## PRA1 family protein (Os05g0455600), Oryza sativa

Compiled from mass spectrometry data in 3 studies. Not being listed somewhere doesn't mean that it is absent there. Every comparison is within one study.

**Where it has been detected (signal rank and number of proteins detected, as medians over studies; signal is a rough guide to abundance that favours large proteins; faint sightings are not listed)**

* seed  #2500 of 6000 (1 study)
* leaf  #3400 of 6800 (2 studies, 2500 to 4300)

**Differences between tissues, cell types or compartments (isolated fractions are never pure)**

* seed vs leaf [Oryza sativa]: 4.7× higher (n=3)